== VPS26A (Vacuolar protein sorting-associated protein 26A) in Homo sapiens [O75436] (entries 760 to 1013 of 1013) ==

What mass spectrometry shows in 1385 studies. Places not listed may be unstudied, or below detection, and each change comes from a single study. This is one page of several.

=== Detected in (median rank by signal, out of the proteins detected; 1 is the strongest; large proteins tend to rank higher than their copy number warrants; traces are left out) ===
NBL-S cells [rank 1900 of 3900 (1 study)]
nasal mucosa [rank 2000 of 4000 (1 study)]
HFFF-TERT fibroblasts (Homo sapiens with human cytomegalovirus) [rank 2400 of 5800 (1 study)]
MDA-MB-231-LM2 cells [rank 2400 of 5600 (1 study)]
patient-derived glioblastoma cells [rank 2000 of 4100 (1 study)]
H9 embryonic stem cells [rank 2100 of 4600 (1 study)]
N/TERT-1 keratinocytes [rank 2600 of 6900 (1 study)]
Burkitt lymphoma tumor [rank 2200 of 4900 (1 study)]
anus [rank 1600 of 2600 (1 study)]
PEO1 cells [rank 2600 of 6300 (1 study)]
CD8+ T cell clones [rank 1700 of 2800 (1 study)]
SK-N-SH cells [rank 1900 of 3300 (1 study)]
UPMM3 cells [rank 1800 of 3200 (1 study)]
MOLT-4 cells [rank 2400 of 5600 (2 studies, 1900 to 2900)]
midbrain organoids [rank 2200 of 4400 (2 studies, 1400 to 2900)]
P12-ICHIKAWA cells [rank 1900 of 3300 (1 study)]
neuroblastoma cells [rank 2100 of 3800 (1 study)]
SQ20B cells [rank 1900 of 3200 (1 study)]
ALL-SIL cells [rank 1900 of 3300 (1 study)]
alveolar type 2 epithelial cells [rank 1700 of 2600 (1 study)]
HSMM-C3 cells [rank 2200 of 4100 (1 study)]
PEER cells [rank 2000 of 3400 (1 study)]
brainstem organoids [rank 1900 of 3000 (1 study)]
MD55A3 cells [rank 3000 of 7700 (1 study)]
VL-17A cells [rank 2700 of 6100 (1 study)]
SW480 and SW620 cells [rank 2100 of 3700 (1 study)]
valve interstitial cells [rank 3000 of 7600 (1 study)]
bone marrow plasma cells [rank 2500 of 4900 (2 studies, 2400 to 2600)]
CD3+ T cells [rank 2000 of 3100 (1 study)]
H1792 cells [rank 1900 of 2900 (1 study)]
pancreatic cancer cell lines [rank 2100 of 3500 (1 study)]
hippocampus [rank 2300 of 4200 (3 studies, 730 to 2500)]
parietal cortex [rank 2200 of 3700 (1 study)]
platelets [rank 2200 of 3800 (2 studies, 2000 to 2500)]
diffuse intrinsic pontine glioma cells [rank 2300 of 3800 (1 study)]
UPMM2 cells [rank 2000 of 3000 (1 study)]
T2 cells [rank 2600 of 4700 (1 study)]
conventional CD4+ T cells [rank 2000 of 3000 (1 study)]
endometrium [rank 2400 of 4000 (1 study)]
Mono-Mac-6 cells [rank 2900 of 6000 (1 study)]
regulatory T cells [rank 2100 of 3100 (1 study)]
CuFi-5 cells [rank 2300 of 3700 (1 study)]
ChiPS4 cells [rank 2400 of 3900 (1 study)]
embryoid bodies [rank 3400 of 7200 (1 study)]
KMS-34 cells [rank 2800 of 4700 (1 study)]
RC-K8 cells [rank 4000 of 7800 (1 study)]
MM6 cells [rank 3600 of 5900 (1 study)]
JJN-3 cells [rank 4300 of 8400 (1 study)]
NCI-H929 cells [rank 5300 of 8500 (1 study)]

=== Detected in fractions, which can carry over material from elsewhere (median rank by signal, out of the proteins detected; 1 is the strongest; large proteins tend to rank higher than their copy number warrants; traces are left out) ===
LS1034 cells, culture medium [rank 190 of 5700 (1 study)]
foreskin fibroblasts, cytoplasm [rank 280 of 5900 (1 study)]
A549 cells, early endosomes (Homo sapiens with Influenza A virus) [rank 320 of 7400 (1 study)]
A549 cells, late endosomes (Homo sapiens with Influenza A virus) [rank 320 of 7200 (1 study)]
engineered vascular tissue, ECM-enriched extract (guanidine) [rank 350 of 7800 (1 study)]
SW480 cells, culture medium [rank 330 of 5100 (1 study)]
ASC52telo cells, extracellular vesicles [rank 330 of 3700 (1 study)]
HEK293T cells, lysosomes [rank 290 of 2700 (1 study)]
engineered vascular tissue, soluble extract [rank 510 of 8100 (1 study)]
IMR-90 cells, insoluble fraction [rank 520 of 7300 (1 study)]
bronchoalveolar lavage fluid, depleted of abundant proteins [rank 270 of 1700 (1 study)]
spinal microtissues, culture medium [rank 200 of 830 (1 study)]
vascular smooth muscle cells, extracellular vesicles [rank 470 of 3900 (1 study)]
DiFi cells, extracellular nanoparticles [rank 310 of 1300 (1 study)]
HUVEC, culture medium [rank 480 of 3100 (1 study)]
THP-1 cells, culture medium [rank 390 of 2000 (1 study)]
AGS cells, extracellular vesicles (Homo sapiens with Helicobacter pylori) [rank 360 of 1600 (1 study)]
MDA-MB-231 cells, cytosol [rank 590 of 4200 (1 study)]
MIA PaCa-2 cells, soluble fraction [rank 430 of 2000 (1 study)]
HEK293F cells, cytosol [rank 520 of 2900 (1 study)]
JEG-3 cells, extracellular vesicles (Homo sapiens with Zika virus) [rank 410 of 1600 (1 study)]
fibroblasts, cytosol (Homo sapiens with Murine respirovirus) [rank 780 of 5900 (1 study)]
HEK293F cells, cytoplasm [rank 780 of 5700 (1 study)]
neutrophils, cytosol [rank 400 of 1500 (1 study)]
glioblastoma cells, culture medium [rank 510 of 2300 (2 studies, 430 to 580)]
lung, soluble fraction [rank 510 of 2300 (1 study)]
BEAS-2B cells, cytoplasm [rank 660 of 3800 (1 study)]
MIA PaCa-2 cells, culture medium [rank 550 of 2600 (1 study)]
MOLM-14 cells, extracellular vesicles [rank 570 of 2800 (1 study)]
fibroblasts, cytosol [rank 850 of 6100 (1 study)]
virions (Human betaherpesvirus 5 with Homo sapiens) [rank 570 of 2800 (1 study)]
brain microvascular endothelial cells, extracellular vesicles [rank 590 of 2900 (1 study)]
mesenchymal stromal cells, extracellular vesicles [rank 540 of 2200 (1 study)]
brain microvascular endothelial cells, culture medium [rank 480 of 1700 (1 study)]
iPSC-derived cardiac fibroblast matrix, decellularized extracellular matrix [rank 900 of 5700 (1 study)]
middle frontal gyrus, membranes [rank 490 of 1700 (1 study)]
HEK293F cells, microsomes [rank 720 of 3500 (1 study)]
myotubes, culture medium [rank 610 of 2500 (1 study)]
Caco-2 cells, culture medium [rank 560 of 2100 (2 studies, 550 to 580)]
MDA-MB-231 cells, culture medium [rank 650 of 2700 (3 studies, 530 to 690)]
MDA-MB-468 cells, culture medium [rank 620 of 2400 (1 study)]
SUIT-2 cells, culture medium [rank 540 of 1900 (1 study)]
iPSC-derived motor neurons, synaptosomes [rank 750 of 3300 (1 study)]
MOLM-13 cells, mitochondria [rank 600 of 2100 (1 study)]
bronchial epithelial cells, mucus [rank 830 of 4000 (1 study)]
spinal cord, synaptoneurosomes [rank 990 of 5500 (1 study)]
breast adipose tissue, extracellular vesicles [rank 640 of 2300 (1 study)]
RKO cells, culture medium [rank 640 of 2200 (1 study)]
brain white matter, myelin [rank 930 of 4600 (1 study)]
nasal epithelial cells, mucus [rank 890 of 4000 (1 study)]
fibroblasts, mitochondria-enriched membranes [rank 790 of 3100 (1 study)]
K562 cells, lysosomes [rank 890 of 3700 (1 study)]
HCT116 cells, culture medium [rank 730 of 2500 (1 study)]
pancreatic cancer cell lines, culture medium [rank 950 of 4100 (1 study)]
HEK293 cells, cytosol [rank 890 of 3500 (1 study)]
HNSCC cell lines, culture medium [rank 840 of 3000 (1 study)]
neuroblastoma xenograft, plasma membrane [rank 1000 of 4400 (1 study)]
KM12L4a cells, culture medium [rank 820 of 2700 (1 study)]
fibroblasts, organelles (Homo sapiens with Murine respirovirus) [rank 1300 of 6700 (1 study)]
HEK293 cells, soluble fraction [rank 1000 of 4300 (1 study)]
16HBE14o- cells, microvesicles [rank 990 of 3800 (1 study)]
U2OS cells, mitochondrial membranes [rank 980 of 3600 (1 study)]
cancer-associated fibroblasts, culture medium [rank 1000 of 4100 (1 study)]
colorectal cancer cell lines, culture medium [rank 1100 of 4100 (1 study)]
amniotic fluid, extracellular vesicles [rank 960 of 3400 (1 study)]
pancreatic ductal adenocarcinoma cells, secretome [rank 920 of 3100 (1 study)]
HCT116 cells, cytoplasm [rank 970 of 3200 (1 study)]
retina, lysis buffer extract [rank 1100 of 4400 (1 study)]
BEAS-2B cells, nucleus [rank 1000 of 3600 (1 study)]
HEK293 cells, mitochondria [rank 1500 of 7000 (2 studies, 1300 to 1700)]
fibroblasts, organelles [rank 1500 of 6700 (1 study)]
naive pluripotent stem cells, chromatin [rank 1400 of 5600 (1 study)]
lung cancer cell lines, culture medium [rank 1200 of 4100 (1 study)]
rhabdomyosarcoma cells, membranes [rank 1200 of 4500 (1 study)]
HEK293F cells, nucleus [rank 1300 of 5100 (1 study)]
NGP cells, plasma membrane [rank 1400 of 5500 (1 study)]
16HBE14o- cells, microvesicles (Homo sapiens with Mycobacteroides abscessus) [rank 1400 of 4500 (1 study)]
IMR-90 cells, soluble fraction [rank 1700 of 7100 (1 study)]
HBEC34-KT cells, culture medium [rank 1400 of 5000 (1 study)]
BLaER1 cells, chromatin [rank 1400 of 4800 (1 study)]
Huh7 cells, cytoplasm [rank 1700 of 5700 (1 study)]
K562 cells, NP-40-soluble fraction [rank 1600 of 5400 (1 study)]
HEK293T cells, microsomes [rank 1800 of 6400 (1 study)]

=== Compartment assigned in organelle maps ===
cytoplasm [MRC-5 cells, fibroblasts, HCT116 cells]
cytosol [SGBS preadipocytes, THP-1 cells, A549 cells]

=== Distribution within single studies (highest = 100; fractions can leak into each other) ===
pleura cancer cell lines 100, kidney cancer cell lines 93, thyroid cancer cells 84, stomach cancer cell lines 78, down to bone cancer cell lines 37
SUM185PE cells 100, HCC2157 cells 72, MDA-MB-453 cells 70, MDA-MB-231 cells 69, down to HCC1937 cells 48
Kupffer cells 100, hepatic stellate cells 97, liver sinusoidal endothelial cells 94, hepatocytes 11
foreskin fibroblasts 100, embryoid bodies 41, induced pluripotent stem cells 37
RKO cells 100, HT-29 cells 50, induced pluripotent stem cells 40
ACHN cells 100, Caki-1 cells 70, ECRF24 cells 70, A-498 cells 54, down to Caki-2 cells 28
MV4-11 cells 100, Kasumi-1 cells 89, U-937 cells 86, EOL-1 cells 85, down to KG-1a cells 8
HUVEC 100, iPSC-derived endothelial cells 72, induced pluripotent stem cells 30
SNU-387 cells 100, HLF cells 98, HLE cells 98, PLC/PRF/5 cells 87, down to Hep3B cells 49
NCI-H2030 cells 100, BLM cells 94, NCI-H1975 cells 78, A431 cells 76, down to Jurkat cells 30
AsPC-1 cells 100, Panc 10.05 cells 92, SW1990 cells 62, MIA PaCa-2 cells 41, down to PANC-1 cells 26
SNU-387 cells 100, HLE cells 99, HLF cells 99, PLC/PRF/5 cells 88, down to Hep3B cells 49
pancreatic stellate cells 100, PANC-1 and stellate cell co-culture 53, PANC-1 cells 48
SK-OV-3 cells 100, JHOC-5 cells 76, ES-2 cells 64, OVSAHO cells 63, down to KURAMOCHI cells 28
bone marrow reticulocytes 100
fractions of neural stem cells: cytosol 100, whole 95, nucleus 42

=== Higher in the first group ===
actinomycin D + nutlin-3a vs untreated — human A549 lung carcinoma cells (lysate) — 1.8× (n=3)
BT-549 triple-negative breast cancer cells vs non-tumorigenic MCF-10A cells — human BT-549 breast cancer cells vs human MCF-10A breast epithelial cells — 1.6× (n=9)
RS-35d (20 µM, 24 h) vs DMSO vehicle — human BxPC-3 pancreatic ductal adenocarcinoma cells — 2.4× (n=3)
SARS-CoV-2 infection (24 h) vs mock — human Calu-3 cells — 1.6× (n=3)
hESC-macrophage engraftment vs no macrophages, day 3 — engineered cardiac microtissues from human embryonic stem cell-derived cardiomyocytes and fibroblasts — 1.9× (n=7)
cortical organoids (BrainPhys medium) vs undifferentiated iPSCs — 10-week cortical organoids differentiated from human induced pluripotent stem cells vs human induced pluripotent stem cells (UCLiOO017-A-1 line) — 2.1× (n=3)
embryoid body differentiation vs undifferentiated stem cells — embryoid bodies differentiated from human HS980 embryonic stem cells vs human HS980 embryonic stem cells — 1.6× (n=3)
5 µM FRB44 vs untreated — patient-derived GNS166 glioma stem cells cultured as adherent neural stem cell cultures — 1.6× (n=4)
5 µM FRB56 vs untreated — patient-derived GNS166 glioma stem cells cultured as adherent neural stem cell cultures — 1.7× (n=4)
TSPAN3 overexpression vs CD63 overexpression — extracellular vesicles from human HEK-293T cells — 3.4× (n=3)
cysteine-free medium vs complete medium (24 h) — human HEK293T cells — 1.5× (n=4)
MG132 vs DMSO in cysteine-free medium — human HEK293T cells — 2.9× (n=4)
MLN4924 vs DMSO in cysteine-free medium — human HEK293T cells — 2.5× (n=4)
day 11 vs day 7 of culture — human hematopoietic stem cells cultured ex vivo — 1.6× (n=4)
day 12 of hepatogenic differentiation vs day 0 undifferentiated — human induced pluripotent stem cells undergoing hepatogenic differentiation — 1.9× (n=4)
day 12 of HC3X differentiation vs day 0 undifferentiated — human induced pluripotent stem cells undergoing hepatogenic differentiation — 2.1× (n=4)
day 20 of HC3X differentiation vs day 0 undifferentiated — human induced pluripotent stem cells undergoing hepatogenic differentiation — 2.1× (n=4)
day 7 vs day 0 of differentiation — human imBMEP-A immortalized bone marrow erythroid progenitor cells — 1.8× (n=8)
induced hepatocytes vs iPSCs, both control — induced hepatocytes differentiated from human iPSCs in culture vs human induced pluripotent stem cells — 1.5× (n=5)
day 8 vs day 0 of neuronal differentiation — H9 human embryonic stem cells differentiating into induced neurons by NGN2 induction — 1.3× (n=2)
day 12 vs day 0 of neuronal differentiation — H9 human embryonic stem cells differentiating into induced neurons by NGN2 induction — 1.3× (n=2)
day 40 neurons vs undifferentiated iPSCs — human iPSC-derived NGN2-induced glial-free excitatory neurons (igNeurons) differentiated from iPSCs — 2.2× (n=3)
iPSC-derived endothelial cells (day 21) vs undifferentiated iPSCs — human iPSC-derived endothelial cells vs human induced pluripotent stem cells — 2.2× (n=3)
day 17 of differentiation vs day 0 — human induced pluripotent stem cells differentiated into keratinocytes in culture — 2× (n=5)
day 10 of neuronal differentiation vs undifferentiated iPSCs — human KOLF2.1J iPSCs differentiated into neurons in culture — 1.7× (n=5)
day 14 of neuronal differentiation vs undifferentiated iPSCs — human KOLF2.1J iPSCs differentiated into neurons in culture — 1.7× (n=5)
day 21 of neuronal differentiation vs undifferentiated iPSCs — human KOLF2.1J iPSCs differentiated into neurons in culture — 1.5× (n=5)
day 28 of neuronal differentiation vs undifferentiated iPSCs — human KOLF2.1J iPSCs differentiated into neurons in culture — 1.8× (n=5)
day 17 of differentiation vs day 0 iPSCs — human Ff-I01 iPSCs differentiated into hepatocyte-like cells in 2D culture — 1.5× (n=2)
day 21 of differentiation vs day 0 iPSCs — human Ff-I01 iPSCs differentiated into hepatocyte-like cells in 2D culture — 1.9× (n=3)
severe alcohol-related hepatitis vs healthy liver — RIPA-soluble protein fraction of human liver tissue — 2× (n=11)
CL1-5 cell line vs CL1-0 cell line — membrane proteins from human lung adenocarcinoma cell lines — 1.7× (n=3)
fibrotic uninvolved airways vs non-fibrotic control airways — airway cells laser-microdissected from human lung tissue sections — 2.1× (n=6)
fibrotic honeycomb airways vs non-fibrotic control airways — airway cells laser-microdissected from human lung tissue sections — 2.1× (n=6)
palbociclib (7 days) vs DMSO — serum-free culture medium of human MDA-MB-231 breast cancer cells — 1.3× (n=3)
day 120 vs day 40 in hSYN1::dTomato+ neurons — hSYN1::dTomato-positive cells FACS-sorted from telencephalic organoids grown from human H9 dual reporter stem cells — 1.4× (n=3)
day 59 duct-like organoids vs day 13 pancreatic progenitors — pancreatic cells differentiated in vitro from human embryonic stem cell line HUES8 — 1.5× (n=3)
etoposide-resistant WERI-ETOR vs parental WERI-RB1 — human WERI-RB1 retinoblastoma cells — 1.7× (n=5)

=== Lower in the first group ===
PeS-9 (4 µM, 4 h) vs DMSO vehicle — human 22Rv1 prostate cancer cells — 1.6× (n=3)
thalidomide-degrader-resistant vs parental — human A1847 ovarian cancer cells — 1.8× (n=4)
adipogenic differentiation (14 days) vs undifferentiated — human bone marrow-derived mesenchymal stromal cells expanded in culture — 1.7× (n=5)
3D bioreactor vs 2D plate culture, supermeres — conditioned medium of human DiFi colorectal cancer cells — 3.9× (n=3)
doxycycline-induced EWSR1-FLI1 knockdown vs untreated — human EW-1 Ewing sarcoma cells with doxycycline-inducible EWSR1-FLI1 shRNA — 1.7× (n=3)
TSPAN2 overexpression vs CD63 overexpression — extracellular vesicles from human HEK-293T cells — 1.6× (n=3)
50 µM mitragynine (24 h) vs DMSO vehicle — human HT-29 colorectal adenocarcinoma cells — 1.5× (n=5)
iPSC 201B7 vs parental dermal fibroblasts — human induced pluripotent stem cells 201B7 vs human dermal fibroblasts HDF1388 in culture — 3× (n=3)
day 7 of differentiation vs day 0 iPSCs — human Ff-I01 iPSCs differentiated into hepatocyte-like cells in 2D culture — 1.6× (n=3)
chronic BRAF-inhibitor resistant vs parental, both DMSO-treated — human K029A melanoma cells — 1.4× (n=3)
doxycycline-induced EWSR1-FLI1 knockdown vs untreated — human MHH-ES-1 Ewing sarcoma cells with doxycycline-inducible EWSR1-FLI1 shRNA — 2.2× (n=3)
doxycycline-induced EWSR1-FLI1 knockdown vs untreated — human RD-ES Ewing sarcoma cells with doxycycline-inducible EWSR1-FLI1 shRNA — 1.5× (n=3)
doxycycline-induced EWSR1-FLI1 knockdown vs untreated — human SK-ES-1 Ewing sarcoma cells with doxycycline-inducible EWSR1-FLI1 shRNA — 1.8× (n=3)
500 nM decitabine vs untreated — human SKOV3-IP1 ovarian cancer cells — 1.6× (n=3)

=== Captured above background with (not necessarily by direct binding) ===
GST-Spike tail (1237-1273) pull-down vs GST alone — glutathione-Sepharose pull-downs from human 293T cell lysate — 55× (n=3)
GST-Spike distal tail (1255-1273) pull-down vs GST alone — glutathione-Sepharose pull-downs from human 293T cell lysate — 39× (n=3)
HA-SARS-CoV-2 ORF3 pull-down vs control pull-down — anti-HA pull-downs from human A549 cells expressing HA-tagged viral proteins — 2.4× (n=4)
SH-SZT2 pull-down (starved) vs SH-GFP pull-down — anti-Strep pull-downs from human HEK293 Flp-In T-REx cells inducibly expressing SH-tagged bait — quantified only in SZT2 starved (n=6)
TMEM192-3xHA vs TMEM192-2xFLAG IP, in TECPR2 mutant cells — lysosome immunoprecipitations from human 293T cells expressing tagged TMEM192 — quantified only in MUT HA LysoIP (n=4)
FAM134C homodimer pull-down vs Venus fragments alone — anti-GFP pull-downs from human HEK293T cells transiently expressing split-Venus fragments — 6.6× (n=3)
lysosomal APEX2 (LAMP1) vs cytosolic APEX2 (NES) — streptavidin pull-downs of APEX2-biotinylated proteins from human HEK293T cells — 2.9× (n=3)
AIFM1-HA pull-down vs mock — anti-HA pull-downs from human HEK293T AIFM1 knockout cells — quantified only in AIFM1-HA (n=4)
AKAP2 pull-down vs empty vector pull-down — Strep-Tactin pull-downs from human HEK293T cells — 12× (n=3)
MCP-HSF1-VIRF2 pull-down vs unfused MCP pull-down — anti-FLAG pull-downs from human HEK293T cells expressing dCas9 and a CXCR4-targeting gRNA — 2.9× (n=4)
MCP-VIRF2-HSF1 pull-down vs unfused MCP pull-down — anti-FLAG pull-downs from human HEK293T cells expressing dCas9 and a CXCR4-targeting gRNA — 2.1× (n=4)
MCP-MLLx3-HSF1 pull-down vs unfused MCP pull-down — anti-FLAG pull-downs from human HEK293T cells expressing dCas9 and a CXCR4-targeting gRNA — 2.9× (n=4)
MCP-E1A-HSF1-MLLx3 pull-down vs unfused MCP pull-down — anti-FLAG pull-downs from human HEK293T cells expressing dCas9 and a CXCR4-targeting gRNA — 2.9× (n=4)
MCP-VIRF2-ICP4-11-MLLx3 pull-down vs unfused MCP pull-down — anti-FLAG pull-downs from human HEK293T cells expressing dCas9 and a CXCR4-targeting gRNA — 2.2× (n=4)
StcE E447D pull-down vs unenriched lysate — StcE E447D mucin pull-downs from human K562 leukemia cell lysate vs human K562 leukemia cell lysate — 11× (n=3)
GFP-FAM134B pull-down vs GFP alone — anti-GFP pull-downs from human U2OS cells — 2.2× (n=3)

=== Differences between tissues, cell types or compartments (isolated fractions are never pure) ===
embryonal carcinoma cells vs foreskin fibroblasts — Homo sapiens — 1.5× lower (n=3)
primary adipocytes vs stromal vascular fraction — Homo sapiens — 1.9× higher (n=7)
immune-enriched vs tumor-enriched cellular neighborhood — archival FFPE triple-negative breast cancer tissue, laser-microdissected cellular neighborhoods — 1.5× higher (n=4)
nucleus vs cytosol, resting cells — Homo sapiens CD4+ T cells — 3.8× lower (n=3)
membrane/organelle fraction vs cytosol, resting cells — Homo sapiens CD4+ T cells — 2.6× lower (n=3)
CD8+ T cells vs B cells — Homo sapiens — 1.9× lower (n=4)
nucleus vs cytoplasm in mock-infected cells — Homo sapiens cultured cells — 4.7× lower (n=4)
exomeres vs extracellular vesicle pellet, 2D culture — conditioned medium of human DiFi colorectal cancer cells — 3.1× higher (n=3)
supermeres vs extracellular vesicle pellet, 2D culture — conditioned medium of human DiFi colorectal cancer cells — 2.9× higher (n=3)
embryonic stem cells vs foreskin fibroblasts — Homo sapiens — 2.6× lower (n=3)
fibroblasts vs iPSCs — Homo sapiens — 2.7× higher (n=3)
foreskin fibroblasts vs H9 embryonic stem cells — Homo sapiens — 1.7× higher (n=3)
foreskin fibroblasts vs HS980 embryonic stem cells — Homo sapiens — 1.7× higher (n=3)
nuclear vs cytoplasmic fraction, mock-infected — Homo sapiens foreskin fibroblasts — 6.1× lower (n=3)
nuclear fraction vs cytoplasmic fraction — Homo sapiens HEK293F cells — 1.6× lower (n=4)
hepatic stellate cells vs hepatocytes — Homo sapiens — 6.4× higher (n=3)
HUVECs vs iPSCs — Homo sapiens — 2.7× higher (n=3)
KURAMOCHI vs OVSAHO cells — Homo sapiens — 2.2× lower (n=6)
KURAMOCHI vs NIHOVCAR3 cells — Homo sapiens — 1.6× lower (n=6)
KURAMOCHI vs CAOV3 cells — Homo sapiens — 1.9× lower (n=6)
liver sinusoidal endothelial cells vs hepatocytes — Homo sapiens — 7.6× higher (n=3)
monocytes vs CD8+ T cells — Homo sapiens — 2.6× higher (n=4)
nucleus vs whole cell input — human neural stem cells — 2.1× lower (n=4)
nucleus vs cytosol — human neural stem cells — 2.4× lower (n=4)
hSYN1::dTomato+ neurons vs SOX2::EGFP+ progenitors at day 40 — Homo sapiens — 1.6× lower (n=3)
PC3 vs 22RV1 cells, both vehicle controls in full medium — Homo sapiens — 2× higher (n=2)
RKO cells vs iPSCs — Homo sapiens — 2.5× higher (n=3)
whole adipose tissue vs stromal vascular fraction — Homo sapiens — 1.5× higher (n=7)

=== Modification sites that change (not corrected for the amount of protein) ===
K242 ubiquitination (GlyGly-Lys) (O75436): SARS-CoV-2 infection (24 h) vs mock — human A549-ACE2 cells — 2.1× lower (n=4)
K38 acetylation (O75436): HDAC3 knockout with catalytically inactive HDAC3 vs wild type — human HAP1 cells — 1.3× lower (n=3)
S315 phosphorylation (O75436): doxycycline-induced KRAS G12D vs vehicle — human iPSC-derived alveolar epithelial type 2 cells carrying doxycycline-inducible KRAS G12D — 1.6× lower (n=4)
S315 phosphorylation (O75436): cisplatin for 24 h vs untreated, V5 control cells — human OVCAR5 ovarian cancer cells — quantified only in V5 untreated (n=4)
S315 phosphorylation (O75436): vvDD-IL2 vaccinia virus infection vs mock — human PANC-1 pancreatic carcinoma cells — 1.5× higher (n=4)
S318 phosphorylation (O75436): vvDD-IL2 vaccinia virus infection vs mock — human PANC-1 pancreatic carcinoma cells — 2.6× higher (n=4)
S321 phosphorylation (O75436): vvDD-IL2 vaccinia virus infection vs mock — human PANC-1 pancreatic carcinoma cells — 1.5× higher (n=4)
S321 phosphorylation (O75436): kinase-dead DYRK1A(K188R)-SFB vs wild-type DYRK1A-SFB overexpression — human RPE-1 retinal pigment epithelial cells — 1.3× lower (n=4)